## cobB (Hydrogenobyrinate a,c-diamide synthase), Pseudomonas aeruginosa

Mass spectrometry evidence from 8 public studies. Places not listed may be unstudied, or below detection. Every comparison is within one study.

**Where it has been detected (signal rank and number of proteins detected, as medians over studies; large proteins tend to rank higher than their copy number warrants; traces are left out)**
cultured cells (Pseudomonas aeruginosa with Pseudomonas phage WCHPA-P1)  #1700 of 3400 (1 study)
cultured cells  #2400 of 3900 (5 studies, 1600 to 2700)

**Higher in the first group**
oxaborole-resistant mutant 10 vs wild type — Pseudomonas aeruginosa cultured in LB medium to early stationary phase — 2.2-fold (n=4)
oxaborole-resistant mutant 11 vs wild type — Pseudomonas aeruginosa cultured in LB medium to early stationary phase — 2.1-fold (n=4)

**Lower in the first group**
nutrient-replete growth vs 48 h nitrogen starvation — Pseudomonas aeruginosa UCBPP-PA14 cells in MOPS minimal medium — 2.8-fold (n=4)

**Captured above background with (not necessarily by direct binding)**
100 µM D3 probe enrichment vs DMSO — streptavidin enrichments of D3 probe-labelled proteins from Pseudomonas aeruginosa PAO1 cells — 2-fold (n=4)